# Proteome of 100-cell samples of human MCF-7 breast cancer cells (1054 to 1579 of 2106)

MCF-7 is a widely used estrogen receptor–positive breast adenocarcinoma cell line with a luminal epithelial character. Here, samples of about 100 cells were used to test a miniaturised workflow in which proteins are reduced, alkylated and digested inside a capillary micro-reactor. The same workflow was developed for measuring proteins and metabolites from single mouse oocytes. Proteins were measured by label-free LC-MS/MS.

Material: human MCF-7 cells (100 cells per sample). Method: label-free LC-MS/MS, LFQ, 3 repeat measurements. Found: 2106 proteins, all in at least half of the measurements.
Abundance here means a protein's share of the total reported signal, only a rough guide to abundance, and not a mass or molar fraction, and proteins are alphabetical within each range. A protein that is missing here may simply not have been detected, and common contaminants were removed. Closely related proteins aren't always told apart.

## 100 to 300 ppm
Symbol,Accession
ACP1,P24666
AP1S1,P61966
AP2S1,P53680
AP3B1,O00203
AP3S1,Q92572
ARHGEF1,Q92888
ARL2,P36404
BCL2L2/PABPN1,Q92843
BYSL,Q13895
CAT,P04040
CBS,P35520
CD2BP2,O95400
CHCHD3,Q9NX63
CHLSN,Q9BRJ6
CLINT1,Q14677
CLUH,O75153
COPS5,Q92905
COTL1,Q14019
CRYZ,Q08257
CSNK1A1,P48729
CUL3,Q13618
CZIB,Q9NWV4
DHPS,P49366
DNAJB1,P25685
EEA1,Q15075
EEF1E1,O43324
EHD4,Q9H223
EIF3G,O75821
ENOPH1,Q9UHY7
EXOSC4,Q9NPD3
EXOSC9,Q06265
F11R,Q9Y624
FUBP1,Q96AE4
GALE,Q14376
GMFB/GMFG,P60983
GNA13,Q14344
GNPDA1,P46926
GTPBP4,Q9BZE4
HMCES,Q96FZ2
HMGB2,P26583
IMP3,Q9NV31
KLC1,Q07866
KPNA3,O00505
LARP1,Q6PKG0
MAGOHB/MAGOH,Q96A72
METAP1,P53582
MTCH2,Q9Y6C9
NAA10,P41227
NTMT1,Q9BV86
NUCKS1,Q9H1E3
NUDT1,P36639
NUFIP2,Q7Z417
NUP133,Q8WUM0
NUP43,Q8NFH3
PACSIN3,Q9UKS6
PBK,Q96KB5
PCK2,Q16822
PKP3,Q9Y446
POLR2H,P52434
PPIL1,Q9Y3C6
PRPF6,O94906
RAB18,Q9NP72
RAB3D,O95716
RABGAP1,Q9Y3P9
RAD50,Q92878
RBM12,Q9NTZ6
RFC5,P40937
RMDN1,Q96DB5
RPL21,P46778
SLC25A1,P53007
SPC24,Q8NBT2
SPCS3,P61009
SRSF4,Q08170
STOML2,Q9UJZ1
SUGT1,Q9Y2Z0
SYNJ2BP,P57105
TBC1D15,Q8TC07
TMEM205,Q6UW68
TNPO1,Q92973
TOMM70,O94826
TRIP13,Q15645
TSPYL5,Q86VY4
UBE2D3,P61077
VRK1,Q99986
VTA1,Q9NP79
XRN2,Q9H0D6
YKT6,O15498
YTHDF2/YTHDF1/YTHDF3,Q9Y5A9

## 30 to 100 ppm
Gene name,Protein id
ABCD3,P28288
ABCG2,Q9UNQ0
ABHD14B,Q96IU4
ABI1,Q8IZP0
ACACA,Q13085
ACAD9,Q9H845
ACADVL,P49748
ACAT2,Q9BWD1
ACBD3,Q9H3P7
ACSL3,O95573
AGK,Q53H12
AK2,P54819
AK4,P27144
AKR1A1,P14550
AKR1C2/AKR1C1,P52895
AKT1,P31749
ALCAM,Q13740
ALDH1B1,P30837
ALDH4A1,P30038
ALDH6A1,Q02252
ALKBH4,Q9NXW9
AMPD2,Q01433
AP1G2,O75843
AP1M2,Q9Y6Q5
AP3M1,Q9Y2T2
AQR,O60306
ARF6,P62330
ARFGAP2,Q8N6H7
ARFIP1,P53367
ARFIP2,P53365
ASMTL,O95671
ATAD2,Q6PL18
ATAD3A/ATAD3B,Q9NVI7
ATP5MK,Q96IX5
ATP5PD,O75947
ATP6V1A,P38606
ATP6V1B2,P21281
ATP6V1E1,P36543
BAX,Q07812
BCAS2,O75934
BCAT2,O15382
BCLAF1,Q9NYF8
BMS1,Q14692
BOP1,Q14137
BPNT1,O95861
BRD4,O60885
BRIX1,Q8TDN6
BUD31,P41223
BZW1,Q7L1Q6
CARM1,Q86X55
CARMIL1,Q5VZK9
CBX1,P83916
CCAR1,Q8IX12
CCDC86,Q9H6F5
CD2AP,Q9Y5K6
CD9,P21926
CDC42BPB,Q9Y5S2
CDC5L,Q99459
CDC73,Q6P1J9
CDK11A/CDK11B,Q9UQ88
CDK9,P50750
CFDP1,Q9UEE9
CHERP,Q8IWX8
CISD2,Q8N5K1
CKAP5,Q14008
CLNS1A,P54105
CLPP,Q16740
CLTA,P09496
CMPK1,P30085
COASY,Q13057
COG1,Q8WTW3
COG3,Q96JB2
COG5,Q9UP83
COG7,P83436
COPS3,Q9UNS2
COPS8,Q99627
CRIP2,P52943
CROCC/CROCCP3,Q5TZA2
CRYL1,Q9Y2S2
CSK,P41240
CSTB,P04080
CSTF1,Q05048
CUX1,P39880
DBNL,Q9UJU6
DCAF7,P61962
DCPS,Q96C86
DCTN4,Q9UJW0
DCUN1D1,Q96GG9
DDX18,Q9NVP1
DDX19B/DDX19A,Q9UMR2
DDX20,Q9UHI6
DDX50,Q9BQ39
DDX51,Q8N8A6
DERA,Q9Y315
DHCR24,Q15392
DHFR/DHFR2,P00374
DIS3,Q9Y2L1
DLG1,Q12959
DNAJA2,O60884
DNAJC2,Q99543
DNM1L,O00429
DPP7,Q9UHL4
DTYMK,P23919
DUSP3,P51452
DYM,Q7RTS9
EBNA1BP2,Q99848
ECPAS,Q5VYK3
EFHD2,Q96C19
EIF2B1,Q14232
EIF2B2,P49770
EIF4A2,Q14240
EIF4E,P06730
ELOB,Q15370
ELP3,Q9H9T3
EMC1,Q8N766
EMD,P50402
EMG1,Q92979
EML4,Q9HC35
EPS15L1,Q9UBC2
ERGIC1,Q969X5
ERLIN2,O94905
ERMP1,Q7Z2K6
ERP44,Q9BS26
ESRP1,Q6NXG1
EXOC2,Q96KP1
EXOC5,O00471
EXOSC2,Q13868
EXOSC7,Q15024
FABP5,Q01469
FAH,P16930
FAM50A,Q14320
FAM98B,Q52LJ0
FARSA,Q9Y285
FECH,P22830
FERMT2,Q96AC1
FKBP3,Q00688
FKBP9,O95302
FLII,Q13045
FLOT2,Q14254
FSCN1,Q16658
FTSJ3,Q8IY81
GABPB1,Q06547
GALM,Q96C23
GAPVD1,Q14C86
GCA,P28676
GCC1,Q96CN9
GCLC,P48506
GDI1,P31150
GEMIN4,P57678
GFUS,Q13630
GNL1,P36915
GNS,P15586
GOLGA4,Q13439
GOLGA5,Q8TBA6
GRHL2,Q6ISB3
GRK2,P25098
GRPEL1,Q9HAV7
GSTT1,P30711
GSTZ1,O43708
GYG1,P46976
H1-10,Q92522
HCFC1,P51610
HDGF,P51858
HDGFL2,Q7Z4V5
HDHD5,Q9BXW7
HEATR1,Q9H583
HEXA,P06865
HEXIM1,O94992
HID1,Q8IV36
HMBS,P08397
HMGB3,O15347
HNRNPH2,P55795
HNRNPLL,Q8WVV9
HSDL1,Q3SXM5
IARS2,Q9NSE4
IDH3A,P50213
IK,Q13123
INF2,Q27J81
INPPL1,O15357
IPO8,O15397
IST1,P53990
ITGA2,P17301
KDM1A,O60341
KDM3B,Q7LBC6
KIFBP,Q96EK5
KIN,O60870
KLHDC4,Q8TBB5
KPNA1,P52294
KTN1,Q86UP2
KYNU,Q16719
LAMP1,P11279
LANCL1,O43813
LARP7,Q4G0J3
LCMT1,Q9UIC8
LEO1,Q8WVC0
LETM1,O95202
LGALS3BP,Q08380
LLGL2,Q6P1M3
LONP1,P36776
LRPAP1,P30533
LRRC1,Q9BTT6
LRRFIP1,Q32MZ4
LRSAM1,Q6UWE0
LSM14A,Q8ND56
LSM14B,Q9BX40
MAP2K2,P36507
MAP4,P27816
MAPK3,P27361
MAT2B,Q9NZL9
MEPCE,Q7L2J0
MMUT,P22033
MOV10,Q9HCE1
MRPL12,P52815
MRPS22,P82650
MRPS31,Q92665
MRPS34,P82930
MRPS9,P82933
MRTO4,Q9UKD2
MTDH,Q86UE4
MYDGF,Q969H8
MYEF2,Q9P2K5
MYG1,Q9HB07
MYH10,P35580
MYO1C,O00159
MYO5C,Q9NQX4
NAA25,Q14CX7
NAE1,Q13564
NAPG,Q99747
NAXE,Q8NCW5
NCAPG2,Q86XI2
NCBP2,P52298
NDUFA8,P51970
NDUFS1,P28331
NEDD4,P46934
NELFA,Q9H3P2
NELFB,Q8WX92
NELFCD,Q8IXH7
NFIC,P08651
NIFK,Q9BYG3
NIPSNAP1,Q9BPW8
NLE1,Q9NVX2
NLN,Q9BYT8
NMD3,Q96D46
NME3,Q13232
NOMO2/NOMO3/NOMO1,Q5JPE7
NOP2,P46087
NOP58,Q9Y2X3
NPEPL1,Q8NDH3
NPLOC4,Q8TAT6
NRBP1,Q9UHY1
NRDC,O43847
NSUN5,Q96P11
NT5DC1,Q5TFE4
NUB1,Q9Y5A7
NUCB1,Q02818
OSBP,P22059
PABPC4,Q13310
PACSIN2,Q9UNF0
PAF1,Q8N7H5
PARD6B,Q9BYG5
PBDC1,Q9BVG4
PCIF1,Q9H4Z3
PDS5B,Q9NTI5
PEX11B,O96011
PGLS,O95336
PGM2,Q96G03
PHAX,Q9H814
PITRM1,Q5JRX3
PLAA,Q9Y263
PLCB3,Q01970
PLS1,Q14651
PMVK,Q15126
PNPO,Q9NVS9
POLR1C,O15160
POLR2B,P30876
POLR2E,P19388
POP1,Q99575
PPAT,Q06203
PPID,Q08752
PPME1,Q9Y570
PPP1CB,P62140
PPP4R1,Q8TF05
PPP4R2,Q9NY27
PPP6C,O00743
PREB,Q9HCU5
PREP,P48147
PRKAG1,P54619
PRKRA,O75569
PRPF3,O43395
PRPF31,Q8WWY3
PRPF38B,Q5VTL8
PRPF4,O43172
PRPF40A,O75400
PRPSAP2,O60256
PSIP1,O75475
PSMG1,O95456
PSMG3,Q9BT73
PTPN6,P29350
PURB,Q96QR8
PUS1,Q9Y606
PYCR3,Q53H96
QRICH1,Q2TAL8
RAB1A,P62820
RAB35,Q15286
RABL6,Q3YEC7
RAD21,O60216
RBM14,Q96PK6
RBM17,Q96I25
RBM47,A0AV96
RDH11,Q8TC12
RELA,Q04206
RFC2,P35250
RFC4,P35249
RNF20,Q5VTR2
RNF40,O75150
RPA2,P15927
RPRD1A,Q96P16
RPS27L,Q71UM5
RPS6KA3/RPS6KA2,P51812
RRP12,Q5JTH9
RRS1,Q15050
RTF1,Q92541
RTF2,Q9BY42
RTN4,Q9NQC3
RUFY1,Q96T51
RXRA/RXRG/RXRB,P19793
S100P,P25815
SAE1,Q9UBE0
SAMM50,Q9Y512
SAP18,O00422
SAR1A,Q9NR31
SBDS,Q9Y3A5
SCRN1,Q12765
SCYL1,Q96KG9
SDF2L1,Q9HCN8
SEC11A,P67812
SEC16A,O15027
SEC24B,O95487
SEC61B,P60468
SEPTIN8,Q92599
SERPINB6,P35237
SETD3,Q86TU7
SETD7,Q8WTS6
SF3A2,Q15428
SH3GL1,Q99961
SHMT1,P34896
SKIC2,Q15477
SKP1,P63208
SLC25A11,Q02978
SLC25A15,Q9Y619
SMARCA4,P51532
SMARCE1,Q969G3
SMCHD1,A6NHR9
SMYD5,Q6GMV2
SNRNP40,Q96DI7
SNRPD1,P62314
SNW1,Q13573
SNX2,O60749
SNX6,Q9UNH7
SON,P18583
SPG21,Q9NZD8
SREK1,Q8WXA9
SRPRB,Q9Y5M8
SRSF10/SRSF12,O75494
SSH3,Q8TE77
STAT3,P40763
STK26/STK24,Q9P289
STK3,Q13188
STT3A,P46977
STXBP3,O00186
SULT1A1/SULT1A2/SULT1A4/…,P50225
SULT2B1,O00204
SUMO1/SUMO1P1,P63165
SUMO2/SUMO4/SUMO3,P61956
SUPT5H,O00267
SYNGR2,O43760
TACSTD2,P09758
TATDN1,Q6P1N9
TBL2,Q9Y4P3
TBRG4,Q969Z0
TCEA1,P23193
TECR,Q9NZ01
TFAP2C/TFAP2A,Q92754
THOC6,Q86W42
THOP1,P52888
THRAP3,Q9Y2W1
THUMPD1,Q9NXG2
TIMM44,O43615
TIMM50,Q3ZCQ8
TIPRL,O75663
TJP1,Q07157
TKFC,Q3LXA3
TM9SF4,Q92544
TMBIM6,P55061
TMED4,Q7Z7H5
TMX1,Q9H3N1
TOR1AIP1,Q5JTV8
TP53I11,E9PIK4
TPD52L1,Q16890
TRIP11,Q15643
TRMT10C,Q7L0Y3
TRNT1,Q96Q11
TSFM,P43897
TST,Q16762
TUBB3,Q13509
TUBG2/TUBG1,Q9NRH3
TWF1,Q12792
TXLNG,Q9NUQ3
UBA5,Q9GZZ9
UBE2O,Q9C0C9
UBE2T,Q9NPD8
UBE3C,Q15386
UBQLN4,Q9NRR5
UBR7,Q8N806
UBXN7,O94888
UCHL5,Q9Y5K5
UHRF1,Q96T88
UQCRQ,O14949
USP9X,Q93008
VAV2,P52735
VPS33B,Q9H267
VPS45,Q9NRW7
VPS50,Q96JG6
WARS1,P23381
WASHC2C/WASHC2A,Q9Y4E1
XPO5,Q9HAV4
XRCC1,P18887
YES1/FYN,P07947
YLPM1,P49750
YY1/YY2,P25490
ZC3H14,Q6PJT7
ZC3H18,Q86VM9
ZC3HAV1,Q7Z2W4
ZMPSTE24,O75844
ZNF207,O43670
ZNF217,O75362
ZNF91/ZNF28/ZNF525/…,Q05481
ZYX,Q15942